Title: PSMD13, 26S proteasome non-ATPase regulatory subunit 13, Equus caballus

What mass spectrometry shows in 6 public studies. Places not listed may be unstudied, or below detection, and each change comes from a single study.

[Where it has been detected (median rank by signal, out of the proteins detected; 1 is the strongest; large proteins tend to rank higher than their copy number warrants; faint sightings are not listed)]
  right atrium [rank 1000 of 3900 (2 studies, 910 to 1100)]
  left atrium [rank 910 of 3100 (3 studies, 840 to 1100)]
  right ventricle [rank 1200 of 4600 (1 study)]
  superficial digital flexor tendon [rank 1200 of 4600 (1 study)]
  left ventricle [rank 1100 of 3600 (2 studies, 900 to 1400)]
  deep digital flexor tendon [rank 1200 of 3900 (1 study)]
  common digital extensor tendon [rank 1200 of 3800 (1 study)]
  articular cartilage [rank 1100 of 3000 (1 study)]
  endometrium [rank 1200 of 2000 (1 study)]